Proteome of uninduced RD-ES human Ewing sarcoma cells carrying an inducible EWSR1-FLI1 shRNA [1-557 of 5013]

RD-ES is a long-established Ewing sarcoma cell line with the EWSR1-FLI1 fusion. The cells were engineered with an shRNA against the fusion that is switched on by doxycycline. The sample shown is the untreated state, in which the fusion is still present.

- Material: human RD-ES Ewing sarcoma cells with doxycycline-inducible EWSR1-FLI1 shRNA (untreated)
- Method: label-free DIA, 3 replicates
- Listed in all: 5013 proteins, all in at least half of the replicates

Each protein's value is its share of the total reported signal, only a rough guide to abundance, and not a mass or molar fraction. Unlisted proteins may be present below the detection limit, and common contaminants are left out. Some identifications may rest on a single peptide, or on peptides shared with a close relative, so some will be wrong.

1. GAPDH; 2.5%
2. VIM; 1.7%
3. PKM; 1.5%
4. ENO1; 1.5%
5. EEF2; 1.4%
6. FLNA; 1.3%
7. HSPA8; 1.2%
8. ACTBL2; 1.1%
9. H4C1; 0.83%
10. HSPD1; 0.82%
11. VCP; 0.79%
12. HSP90AB1; 0.74%
13. HSPA5; 0.7%
14. MYH9; 0.64%
15. ALDOA; 0.58%
16. DYNC1H1; 0.54%
17. ANXA1; 0.53%
18. HSP90B1; 0.52%
19. HNRNPK; 0.45%
20. EEF1G; 0.45%
21. HNRNPA2B1; 0.43%
22. HNRNPU; 0.43%
23. FASN; 0.42%
24. HSP90AA1; 0.41%
25. GSTP1; 0.41%
26. ATP5F1B; 0.39%
27. NPM1; 0.38%
28. CLTC; 0.38%
29. TUBB; 0.38%
30. TLN1; 0.37%
31. CALR; 0.33%
32. PLEC; 0.33%
33. UBA1; 0.32%
34. YWHAE; 0.31%
35. YBX1; 0.31%
36. LDHB; 0.31%
37. TRAP1; 0.3%
38. NCL; 0.3%
39. CCT8; 0.29%
40. CCT4; 0.29%
41. ANXA5; 0.28%
42. TCP1; 0.28%
43. EPB41L2; 0.28%
44. PDIA3; 0.27%
45. AHNAK; 0.27%
46. SRP68; 0.27%
47. PGK1; 0.27%
48. RPL4; 0.27%
49. LMNA; 0.27%
50. ATP5F1A; 0.26%
51. DHX9; 0.26%
52. PRDX1; 0.25%
53. CANX; 0.25%
54. DDX21; 0.25%
55. RAN; 0.25%
56. FSCN1; 0.25%
57. EIF4A1; 0.25%
58. RPS3; 0.25%
59. MSN; 0.24%
60. HNRNPM; 0.24%
61. HUWE1; 0.24%
62. CCDC25; 0.24%
63. ABCF1; 0.24%
64. XRCC5; 0.24%
65. PRKDC; 0.24%
66. PIK3AP1; 0.24%
67. RACK1; 0.24%
68. RPSA; 0.24%
69. XRCC6; 0.23%
70. DNAH8; 0.23%
71. TUBB3; 0.23%
72. CCT2; 0.23%
73. SERPINH1; 0.23%
74. TUBB1; 0.23%
75. LDHA; 0.22%
76. CCT7; 0.22%
77. RNF213; 0.22%
78. CCT3; 0.22%
79. HSPA9; 0.22%
80. ACTN4; 0.21%
81. RPS8; 0.21%
82. VCL; 0.21%
83. TKT; 0.21%
84. RPL3; 0.21%
85. RPL7A; 0.21%
86. PTBP1; 0.21%
87. PRDX6; 0.21%
88. SEPTIN10; 0.21%
89. ILF3; 0.21%
90. NONO; 0.21%
91. PFN1; 0.2%
92. TPI1; 0.2%
93. CCT5; 0.2%
94. ATIC; 0.2%
95. PPIA; 0.19%
96. RPL7; 0.19%
97. HSPA4; 0.19%
98. GANAB; 0.19%
99. HNRNPL; 0.19%
100. RPL9; 0.19%
101. QARS1; 0.19%
102. DPYSL2; 0.18%
103. POTEI; 0.18%
104. CLIC1; 0.18%
105. ANXA2; 0.18%
106. IQGAP1; 0.17%
107. BIN1; 0.17%
108. MDH2; 0.17%
109. ANXA6; 0.17%
110. RPL6; 0.16%
111. PDIA4; 0.16%
112. VDAC1; 0.16%
113. SERBP1; 0.16%
114. RPS3A; 0.16%
115. RPS2; 0.16%
116. GPI; 0.16%
117. ACTN1; 0.15%
118. EEF1A2; 0.15%
119. P4HB; 0.15%
120. EPRS1; 0.15%
121. PHGDH; 0.15%
122. PGD; 0.15%
123. SND1; 0.15%
124. PCBP2; 0.15%
125. SMC3; 0.15%
126. AHCY; 0.15%
127. RPL5; 0.14%
128. METAP2; 0.14%
129. EXOC1; 0.14%
130. RTN4; 0.14%
131. GDI2; 0.14%
132. LRPPRC; 0.14%
133. SFPQ; 0.14%
134. HYOU1; 0.14%
135. PA2G4; 0.14%
136. MTHFD1; 0.14%
137. PPA1; 0.14%
138. FN1; 0.14%
139. RPS4X; 0.14%
140. EEF1D; 0.14%
141. STIP1; 0.13%
142. MATR3; 0.13%
143. RPL18; 0.13%
144. PDIA6; 0.13%
145. SPTBN1; 0.13%
146. RNGTT; 0.13%
147. RPL12; 0.13%
148. NAP1L1; 0.13%
149. NASP; 0.13%
150. AP2A1; 0.13%
151. KPNB1; 0.12%
152. RPS14; 0.12%
153. MAPRE1; 0.12%
154. HNRNPC; 0.12%
155. PCBP1; 0.12%
156. RPS17; 0.12%
157. PPIB; 0.12%
158. CCT6A; 0.12%
159. XPO1; 0.12%
160. CSE1L; 0.12%
161. EIF3B; 0.12%
162. SNRNP200; 0.12%
163. DDX5; 0.12%
164. VDAC2; 0.12%
165. RPL13; 0.12%
166. RPS18; 0.12%
167. TRIM28; 0.12%
168. FLNB; 0.12%
169. SYNCRIP; 0.12%
170. IPO5; 0.12%
171. RPL8; 0.12%
172. RPL23; 0.12%
173. EXOSC3; 0.12%
174. MINPP1; 0.12%
175. RPN1; 0.12%
176. EIF3A; 0.12%
177. PGAM1; 0.12%
178. ILF2; 0.11%
179. CS; 0.11%
180. LMNB1; 0.11%
181. FKBP4; 0.11%
182. PRKCSH; 0.11%
183. ARHGDIA; 0.11%
184. SF3B3; 0.11%
185. TUFM; 0.11%
186. PFKP; 0.11%
187. VPS13A; 0.11%
188. EIF4G1; 0.11%
189. YWHAZ; 0.11%
190. CFL1; 0.11%
191. CAD; 0.11%
192. RPS7; 0.11%
193. PCNA; 0.11%
194. RPS15; 0.1%
195. RPS6; 0.1%
196. MED14; 0.1%
197. RPS19; 0.1%
198. PHB2; 0.1%
199. WDR1; 0.1%
200. PARP1; 0.1%
201. CD2BP2; 0.099%
202. IGF2BP1; 0.098%
203. NUDC; 0.098%
204. TUBA1C; 0.098%
205. RPL27; 0.097%
206. ZYX; 0.097%
207. RPL14; 0.096%
208. DPYSL5; 0.096%
209. RPS13; 0.095%
210. YARS1; 0.094%
211. KPNA2; 0.094%
212. PSMC2; 0.094%
213. RRBP1; 0.093%
214. IARS1; 0.093%
215. RPL30; 0.093%
216. ITGA6; 0.092%
217. RPL23A; 0.092%
218. PHB1; 0.091%
219. MCM3; 0.091%
220. RPS5; 0.091%
221. MCM5; 0.091%
222. GART; 0.09%
223. RPL15; 0.089%
224. SSB; 0.089%
225. COPA; 0.089%
226. PRPF8; 0.088%
227. TARS1; 0.088%
228. YWHAB; 0.088%
229. TUBB4B; 0.088%
230. SPTA1; 0.087%
231. RPL11; 0.087%
232. G3BP1; 0.087%
233. SPTAN1; 0.087%
234. SUPT16H; 0.087%
235. G6PD; 0.087%
236. HNRNPD; 0.087%
237. YWHAQ; 0.086%
238. CAND1; 0.086%
239. U2AF2; 0.086%
240. CLIC4; 0.085%
241. GTF3C4; 0.085%
242. PSMD2; 0.085%
243. AARS1; 0.085%
244. CAPRIN1; 0.084%
245. MDH1; 0.084%
246. MCM2; 0.084%
247. MAT2A; 0.084%
248. SF3B1; 0.084%
249. RPN2; 0.083%
250. MCM7; 0.082%
251. HSP90AB4P; 0.082%
252. MYH10; 0.082%
253. SLC3A2; 0.08%
254. PEBP1; 0.08%
255. MARCKS; 0.08%
256. GMPS; 0.08%
257. RPS16; 0.08%
258. SRSF1; 0.079%
259. CERT1; 0.079%
260. RPS9; 0.079%
261. GARS1; 0.079%
262. RPL27A; 0.079%
263. DDX17; 0.079%
264. ACTR3; 0.078%
265. RPL17; 0.078%
266. TUBB6; 0.078%
267. SORD; 0.078%
268. PAICS; 0.078%
269. LARS1; 0.077%
270. RPS11; 0.077%
271. SHMT2; 0.076%
272. EIF5A; 0.076%
273. UCHL1; 0.076%
274. EEF1A1; 0.076%
275. TAGLN2; 0.076%
276. RARS1; 0.076%
277. HSPH1; 0.075%
278. CNN2; 0.074%
279. CD99; 0.074%
280. ATP1A1; 0.074%
281. RPL22; 0.074%
282. PSMC3; 0.074%
283. PRPF19; 0.074%
284. GOT2; 0.074%
285. PPP2R1A; 0.073%
286. DHX15; 0.073%
287. CAP1; 0.073%
288. RPS15A; 0.073%
289. RPS25; 0.073%
290. HDLBP; 0.073%
291. EEF1B2; 0.073%
292. MAGEE1; 0.072%
293. YWHAG; 0.072%
294. HNRNPA1; 0.071%
295. KHSRP; 0.071%
296. RPL10A; 0.071%
297. UBR4; 0.071%
298. VARS1; 0.071%
299. PSMA1; 0.071%
300. HSP90AB2P; 0.07%
301. TRIM4; 0.07%
302. HADHA; 0.07%
303. ACLY; 0.069%
304. SMC1A; 0.069%
305. RPL19; 0.068%
306. DDX1; 0.068%
307. RPL31; 0.068%
308. CAPZB; 0.068%
309. LTA4H; 0.068%
310. TXNRD1; 0.068%
311. RPS23; 0.067%
312. PTGES3; 0.067%
313. HNRNPUL2; 0.067%
314. GCN1; 0.067%
315. ACO2; 0.067%
316. ACTR2; 0.066%
317. LRRC59; 0.066%
318. RPL10; 0.066%
319. COPB1; 0.066%
320. MCM4; 0.066%
321. TNPO1; 0.065%
322. RPL18A; 0.065%
323. KARS1; 0.065%
324. DBN1; 0.065%
325. CAPZA1; 0.065%
326. FUBP1; 0.065%
327. CSRP1; 0.064%
328. DARS1; 0.063%
329. NRDC; 0.063%
330. HNRNPA3; 0.062%
331. SSRP1; 0.062%
332. APEX1; 0.061%
333. SCEL; 0.061%
334. RUVBL1; 0.061%
335. TFRC; 0.061%
336. EIF2S1; 0.061%
337. ABCE1; 0.06%
338. CHMP4A; 0.06%
339. AHSA1; 0.06%
340. MCM6; 0.06%
341. PSMC6; 0.059%
342. CKAP5; 0.059%
343. PSMD1; 0.059%
344. CCAR2; 0.059%
345. HNRNPH1; 0.059%
346. PRDX3; 0.058%
347. MARS1; 0.058%
348. LRRFIP2; 0.058%
349. DDX6; 0.058%
350. YWHAH; 0.058%
351. PUF60; 0.058%
352. DDOST; 0.058%
353. RUVBL2; 0.058%
354. LMNB2; 0.057%
355. UTRN; 0.057%
356. BTF3; 0.057%
357. ADH5; 0.057%
358. FH; 0.057%
359. PFAS; 0.056%
360. CSDE1; 0.056%
361. CNN3; 0.055%
362. ATP2A2; 0.055%
363. CKB; 0.055%
364. CTSD; 0.054%
365. RPL13A; 0.054%
366. USP5; 0.054%
367. PTMA; 0.054%
368. SET; 0.054%
369. RCC2; 0.053%
370. SLC12A2; 0.053%
371. MAP1B; 0.053%
372. NES; 0.053%
373. THRAP3; 0.053%
374. CDK1; 0.053%
375. SF3B2; 0.052%
376. ALYREF; 0.052%
377. KHDRBS1; 0.052%
378. RPL36; 0.052%
379. PNP; 0.052%
380. PABPC1; 0.052%
381. TUBB2A; 0.052%
382. COPB2; 0.051%
383. USP7; 0.051%
384. PSMC4; 0.051%
385. RTCB; 0.051%
386. PSMC1; 0.051%
387. LRRK2; 0.051%
388. PARK7; 0.051%
389. RCC1; 0.051%
390. CALM1; 0.051%
391. DNAJB1; 0.051%
392. KIF5B; 0.051%
393. COG6; 0.051%
394. PREX1; 0.051%
395. HDGF; 0.05%
396. UGGT1; 0.05%
397. API5; 0.05%
398. OLA1; 0.05%
399. RPL32; 0.049%
400. CAPN2; 0.049%
401. UGDH; 0.049%
402. EIF3G; 0.049%
403. EFTUD2; 0.049%
404. CHRD; 0.049%
405. RAB7A; 0.049%
406. GLRX3; 0.049%
407. GLG1; 0.049%
408. RNH1; 0.049%
409. EIF2S2; 0.049%
410. SEPTIN2; 0.048%
411. IDH1; 0.048%
412. PSMA2; 0.048%
413. RSL1D1; 0.048%
414. UAP1; 0.048%
415. CACYBP; 0.048%
416. IGF2R; 0.048%
417. EPB41; 0.048%
418. HNRNPF; 0.048%
419. MAP4; 0.047%
420. UBA2; 0.047%
421. STRAP; 0.047%
422. FUS; 0.047%
423. EIF3D; 0.047%
424. HNRNPA0; 0.047%
425. EIF3E; 0.047%
426. FLNC; 0.047%
427. ARPC2; 0.047%
428. FYN; 0.047%
429. SNRPD2; 0.047%
430. RCN1; 0.046%
431. SNRPE; 0.046%
432. RANGAP1; 0.046%
433. EIF5B; 0.046%
434. EIF3I; 0.045%
435. PSAT1; 0.045%
436. BASP1; 0.045%
437. RANBP1; 0.045%
438. RPS10; 0.045%
439. EIF4A3; 0.045%
440. SLC25A4; 0.045%
441. SLC25A3; 0.045%
442. SEPTIN7; 0.045%
443. DYNC1I2; 0.044%
444. ARFGEF2; 0.044%
445. C1QBP; 0.044%
446. DDB1; 0.044%
447. COPG1; 0.044%
448. HADHB; 0.044%
449. HNRNPR; 0.044%
450. GLS; 0.044%
451. PSMB1; 0.044%
452. EIF4G2; 0.044%
453. NARS1; 0.043%
454. MKI67; 0.043%
455. H1-5; 0.043%
456. ENO2; 0.043%
457. DNM1L; 0.043%
458. DDX46; 0.043%
459. RPA1; 0.043%
460. GTF2I; 0.043%
461. NAA15; 0.043%
462. IMMT; 0.043%
463. RPL21; 0.043%
464. RPL35A; 0.042%
465. DNAJA1; 0.042%
466. MARCKSL1; 0.042%
467. PSMA6; 0.042%
468. HSD17B10; 0.042%
469. RPL35; 0.042%
470. DGAT1; 0.042%
471. AK2; 0.042%
472. PSMC5; 0.042%
473. EIF3J; 0.041%
474. ALDOC; 0.041%
475. SURF4; 0.041%
476. EIF3L; 0.041%
477. PGLS; 0.041%
478. WARS1; 0.041%
479. EIF6; 0.041%
480. GLO1; 0.041%
481. ALDH18A1; 0.04%
482. YBX3; 0.04%
483. SNRPD3; 0.04%
484. LMBRD1; 0.04%
485. SRRM2; 0.04%
486. ETF1; 0.04%
487. SCCPDH; 0.04%
488. STAU1; 0.04%
489. GFM1; 0.04%
490. RNPEP; 0.04%
491. RPL24; 0.04%
492. CHD6; 0.039%
493. BSG; 0.039%
494. IMPDH2; 0.039%
495. DDX39B; 0.039%
496. TUBB8; 0.039%
497. CRIP2; 0.039%
498. UQCRC1; 0.039%
499. RPS20; 0.039%
500. PCM1; 0.039%
501. PSMD3; 0.039%
502. VDAC3; 0.039%
503. HMGB3; 0.039%
504. RPLP1; 0.039%
505. ESYT1; 0.039%
506. UBE2L3; 0.039%
507. TPR; 0.038%
508. BZW2; 0.038%
509. SF3A1; 0.038%
510. VPS35; 0.038%
511. USP14; 0.038%
512. ACAT1; 0.038%
513. NSUN2; 0.038%
514. PRMT1; 0.037%
515. IDH2; 0.037%
516. RPL28; 0.037%
517. EIF4H; 0.037%
518. NUMA1; 0.037%
519. PSMD11; 0.037%
520. GFPT1; 0.037%
521. EZR; 0.037%
522. RBBP4; 0.037%
523. TPM3; 0.037%
524. TCOF1; 0.037%
525. RPLP0; 0.037%
526. CDC42; 0.036%
527. ARHGAP17; 0.036%
528. NME1; 0.036%
529. STOML2; 0.036%
530. ZMYND8; 0.036%
531. UPF1; 0.036%
532. RPL29; 0.036%
533. CORO1C; 0.036%
534. STMN1; 0.036%
535. NAT10; 0.036%
536. CKAP4; 0.036%
537. FERMT3; 0.036%
538. PSMA5; 0.036%
539. PPM1G; 0.035%
540. SAE1; 0.035%
541. ITGB1; 0.035%
542. HNRNPUL1; 0.035%
543. IPO7; 0.035%
544. CDC37; 0.035%
545. NOP58; 0.035%
546. MSH6; 0.035%
547. CYB5R3; 0.035%
548. PRMT5; 0.034%
549. PSMD13; 0.034%
550. PGRMC1; 0.034%
551. ACAT2; 0.034%
552. SMC4; 0.034%
553. PRDX2; 0.034%
554. AKAP9; 0.034%
555. RSBN1L; 0.034%
556. CBR1; 0.034%
557. MYBBP1A; 0.034%

Vimentin is the second most abundant protein. Adhesion and cytoskeletal proteins (talin-1, plectin, AHNAK, myosin-9, annexins A1 and A5) are prominent, suggesting a strongly mesenchymal, adherent phenotype.